**Endo-1,4-beta-xylanase 5 (XYN5), Arabidopsis thaliana [A0A1P8B8F8]**

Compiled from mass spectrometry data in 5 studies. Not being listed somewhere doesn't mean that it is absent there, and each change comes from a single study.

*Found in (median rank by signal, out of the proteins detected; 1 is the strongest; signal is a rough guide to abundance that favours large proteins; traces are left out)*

- seed	#4600 of 7800 (1 study)
- whole plant	#4800 of 7700 (2 studies, 3000 to 6600)

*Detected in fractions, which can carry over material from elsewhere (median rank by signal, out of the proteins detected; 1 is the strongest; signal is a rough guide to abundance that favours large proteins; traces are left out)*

- leaf, apoplastic fluid	#200 of 1300 (1 study)
- leaf apoplast, apoplastic fluid	#240 of 1800 (1 study)
- leaf apoplast, apoplastic fluid (Arabidopsis thaliana with Albugo laibachii)	#350 of 2000 (1 study)
- leaf apoplast, apoplastic fluid (Arabidopsis thaliana with Albugo candida)	#530 of 2000 (1 study)